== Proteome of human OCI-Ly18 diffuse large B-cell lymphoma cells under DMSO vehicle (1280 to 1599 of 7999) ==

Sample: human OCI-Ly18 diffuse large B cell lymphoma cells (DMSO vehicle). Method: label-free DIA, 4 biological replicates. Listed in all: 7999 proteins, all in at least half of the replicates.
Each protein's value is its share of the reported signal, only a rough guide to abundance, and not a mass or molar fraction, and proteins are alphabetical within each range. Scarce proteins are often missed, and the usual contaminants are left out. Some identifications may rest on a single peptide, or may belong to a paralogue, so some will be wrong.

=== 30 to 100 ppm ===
- AASDHPPT [Q9NRN7]
- ABI1 [Q8IZP0]
- ACSL3 [O95573]
- ACTN1 [P12814]
- ADK [P55263]
- ADSL [P30566]
- AKR7A2 [O43488]
- ALDH16A1 [Q8IZ83]
- ALDH1B1/ALDH1A2 [P30837]
- ALOX5AP [P20292]
- APBB1IP [Q7Z5R6]
- ARHGAP17 [Q68EM7]
- ARHGAP25 [P42331]
- ARHGEF1 [Q92888]
- ARK2N [Q96B23]
- ARL3 [P36405]
- ARPC5L [Q9BPX5]
- ATAD2 [Q6PL18]
- ATP2A3 [Q93084]
- ATP6V1E1 [P36543]
- ATP6V1G1 [O75348]
- ATXN10 [Q9UBB4]
- BCAP31 [P51572]
- BICD2 [Q8TD16]
- BRD4/BRD3 [O60885]
- BUD31 [P41223]
- C1QBP [Q07021]
- CAMK2D [Q13557]
- CAPNS1/CAPNS2 [P04632]
- CAPZA2 [P47755]
- CASP3 [P42574]
- CCAR1 [Q8IX12]
- CCDC124 [Q96CT7]
- CCDC22 [O60826]
- CD81 [P60033]
- CDK11B/CDK11A/PTK6 [P21127]
- CDK4 [P11802]
- CDKN2AIP [Q9NXV6]
- CDV3 [Q9UKY7]
- CEBPZ [Q03701]
- CETN2 [P41208]
- CHERP [Q8IWX8]
- CHMP4B [Q9H444]
- CHMP5 [Q9NZZ3]
- CIRBP [Q14011]
- CKAP5 [Q14008]
- CLIC4 [Q9Y696]
- CLNS1A [P54105]
- CNPY2 [Q9Y2B0]
- COPS6 [Q7L5N1]
- COPS7B [Q9H9Q2]
- CPNE3 [O75131]
- CPSF1 [Q10570]
- CPSF7 [Q8N684]
- CSK [P41240]
- CSNK1A1 [P48729]
- CSTF1 [Q05048]
- CTBP2 [P56545]
- CTCF/CTCFL [P49711]
- CTNNBL1 [Q8WYA6]
- CUL1 [Q13616]
- CUL4B [Q13620]
- CWC22 [Q9HCG8]
- CYB5R3 [P00387]
- CYBC1 [Q9BQA9]
- CYCS [P99999]
- DBI [P07108]
- DCTN1 [Q14203]
- DCTN2 [Q13561]
- DDAH1 [O94760]
- DDX51 [Q8N8A6]
- DECR1 [Q16698]
- DHCR7 [Q9UBM7]
- DIAPH1 [O60610]
- DNAJC19 [Q96DA6]
- DNM2/DNM3 [P50570]
- DNPEP [Q9ULA0]
- DR1 [Q01658]
- DRG1 [Q9Y295]
- DYNC1I2 [Q13409]
- ECHS1 [P30084]
- ECPAS [Q5VYK3]
- EDC4 [Q6P2E9]
- EIF2A [Q9BY44]
- EIF2B1 [Q14232]
- EIF3M [Q7L2H7]
- ELF1 [P32519]
- ELMO1 [Q92556]
- EML4 [Q9HC35]
- EPB41 [P11171]
- EPG5 [Q9HCE0]
- EPN1 [Q9Y6I3]
- ERH [P84090]
- EXOSC4 [Q9NPD3]
- FDFT1 [P37268]
- FLNB/FLNA/FLNC [O75369]
- FLOT2 [Q14254]
- FMNL1 [O95466]
- FTSJ3 [Q8IY81]
- FUBP3 [Q96I24]
- GATAD2A/GATAD2B [Q86YP4]
- GBE1 [Q04446]
- GCLC [P48506]
- GET3 [O43681]
- GFPT1 [Q06210]
- GFUS [Q13630]
- GGA2 [Q9UJY4]
- GGCT [O75223]
- GIT2 [Q14161]
- GNA13 [Q14344]
- GNL3 [Q9BVP2]
- GPS1 [Q13098]
- GSR [P00390]
- GTF2B [Q00403]
- GTF3C3 [Q9Y5Q9]
- H1-10 [Q92522]
- H1-4 [P10412]
- HARS1 [P12081]
- HARS2/HARS1 [P49590]
- HAT1 [O14929]
- HAUS2 [Q9NVX0]
- HK1 [P19367]
- HK2 [P52789]
- HLA-B [P01889]
- HLA-DPB1/HLA-DRB1 [P04440]
- HMGN2 [P05204]
- HMGN4 [O00479]
- HSPA1A/HSPA1B/HSPA7 [P0DMV8]
- IDH3B [O43837]
- IK [Q13123]
- IKZF1 [Q13422]
- IKZF2 [Q9UKS7]
- IPO8 [O15397]
- IRAG2 [Q12912]
- IVD [P26440]
- KIF2C [Q99661]
- KLC1 [Q07866]
- KNL1 [Q8NG31]
- LETM1 [O95202]
- LRBA [P50851]
- LSM4 [Q9Y4Z0]
- LYPLA1 [O75608]
- MAP1LC3A/MAP1LC3B2/MAP1LC3B [Q9H492]
- MAP2K1 [Q02750]
- MAPK1 [P28482]
- MAPKAPK3 [Q16644]
- MAT2B [Q9NZL9]
- MAZ [P56270]
- MBNL1/MBNL3 [Q9NR56]
- MCCC2 [Q9HCC0]
- MCTS1/MCTS2 [Q9ULC4]
- MDN1 [Q9NU22]
- METAP2 [P50579]
- MORF4L1 [Q9UBU8]
- MRM1 [Q6IN84]
- MRPL11 [Q9Y3B7]
- MRPL15 [Q9P015]
- MRPL34 [Q9BQ48]
- MRPL37 [Q9BZE1]
- MRPL44 [Q9H9J2]
- MRPS18B [Q9Y676]
- MRPS25 [P82663]
- MRPS26 [Q9BYN8]
- MRPS30 [Q9NP92]
- MRPS33 [Q9Y291]
- MSH3 [P20585]
- MTDH [Q86UE4]
- MYO18A [Q92614]
- NAE1 [Q13564]
- NCOA5 [Q9HCD5]
- NDUFB10 [O96000]
- NDUFB7 [P17568]
- NDUFS1 [P28331]
- NDUFS2 [O75306]
- NDUFV1 [P49821]
- NELFCD [Q8IXH7]
- NEMP1 [O14524]
- NIT2 [Q9NQR4]
- NME2P1 [O60361]
- NOB1 [Q9ULX3]
- NOC2L [Q9Y3T9]
- NOC4L [Q9BVI4]
- NOL6 [Q9H6R4]
- NOP14 [P78316]
- NOSIP [Q9Y314]
- NPRL2 [Q8WTW4]
- NSA2 [O95478]
- NSUN3 [Q9H649]
- NUDT1 [P36639]
- NUP107 [P57740]
- NUP155 [O75694]
- NUP188 [Q5SRE5]
- NUP205 [Q92621]
- NUP214 [P35658]
- OARD1 [Q9Y530]
- ODF2 [Q5BJF6]
- OGA [O60502]
- PABPN1 [Q86U42]
- PDF [Q9HBH1]
- PDLIM7 [Q9NR12]
- PDS5A [Q29RF7]
- PDXK [O00764]
- PGM2 [Q96G03]
- PIK3AP1 [Q6ZUJ8]
- PIK3C3 [Q8NEB9]
- PIN4 [Q9Y237]
- PITPNB [P48739]
- PLIN2 [Q99541]
- PLRG1 [O43660]
- PM20D2 [Q8IYS1]
- POLR1A [O95602]
- POLR1E [Q9GZS1]
- POLR2B [P30876]
- PPAT [Q06203]
- PPHLN1 [Q8NEY8]
- PPIL1 [Q9Y3C6]
- PPIL3 [Q9H2H8]
- PQBP1 [O60828]
- PSMD9 [O00233]
- PSMG1 [O95456]
- PTBP3 [O95758]
- PUM1/PUM2 [Q14671]
- QDPR [P09417]
- QRICH1 [Q2TAL8]
- RAB21 [Q9UL25]
- RAB35 [Q15286]
- RAC1 [P63000]
- RAVER1 [Q8IY67]
- RBM22 [Q9NW64]
- RCOR3 [Q9P2K3]
- RDH11 [Q8TC12]
- REXO2 [Q9Y3B8]
- RFC3 [P40938]
- RFTN1 [Q14699]
- RIMKLB [Q9ULI2]
- RNF40 [O75150]
- RNH1 [P13489]
- RPL7L1 [Q6DKI1]
- RPP30 [P78346]
- RPRD1A [Q96P16]
- RPRD1B [Q9NQG5]
- RPS6KA1 [Q15418]
- RPS6KA3/RPS6KA1 [P51812]
- RUFY1 [Q96T51]
- SAFB2/SAFB [Q14151]
- SAMM50 [Q9Y512]
- SCO2 [O43819]
- SDHB [P21912]
- SGTA [O43765]
- SH3GLB2 [Q9NR46]
- SLC25A4 [P12235]
- SLC43A3 [Q8NBI5]
- SLTM [Q9NWH9]
- SMAD4 [Q13485]
- SMARCB1 [Q12824]
- SMC1B [Q8NDV3]
- SMU1 [Q2TAY7]
- SNW1 [Q13573]
- SNX2 [O60749]
- SOD2 [P04179]
- SON [P18583]
- SPAG9 [O60271]
- SRI [P30626]
- SRM [P19623]
- SRP54 [P61011]
- SRP68 [Q9UHB9]
- STT3A [P46977]
- STUB1 [Q9UNE7]
- STX7 [O15400]
- SUGT1 [Q9Y2Z0]
- SUPT4H1 [P63272]
- SUPT5H [O00267]
- SUPT6H [Q7KZ85]
- TAPBP [O15533]
- TBL3 [Q12788]
- TCL1A [P56279]
- TFG [Q92734]
- THOC2 [Q8NI27]
- THYN1 [Q9P016]
- TIPRL [O75663]
- TLN2 [Q9Y4G6]
- TMED5 [Q9Y3A6]
- TMEM245 [Q9H330]
- TMEM30A [Q9NV96]
- TMEM33 [P57088]
- TMEM70 [Q9BUB7]
- TMEM97 [Q5BJF2]
- TOLLIP [Q9H0E2]
- TOMM34 [Q15785]
- TPM4 [P67936]
- TRABD [Q9H4I3]
- TRIP13 [Q15645]
- TST [Q16762]
- TUT7 [Q5VYS8]
- TWF2/TWF1 [Q6IBS0]
- TXNDC12 [O95881]
- TXNDC5 [Q8NBS9]
- TXNDC9 [O14530]
- UBA6 [A0AVT1]
- UBE2K [P61086]
- UBE2L6 [O14933]
- UBE2S [Q16763]
- UBE2Z [Q9H832]
- UBR4 [Q5T4S7]
- UBXN1 [Q04323]
- UCHL5 [Q9Y5K5]
- UEVLD [Q8IX04]
- UFC1 [Q9Y3C8]
- VAPB [O95292]
- VIRMA [Q69YN4]
- VPS4B [O75351]
- WDR12 [Q9GZL7]
- WDR18 [Q9BV38]
- WDR5 [P61964]
- WDR82 [Q6UXN9]
- WRNIP1 [Q96S55]
- XPOT [O43592]
- YKT6 [O15498]
- YLPM1 [P49750]
- ZNF638 [Q14966]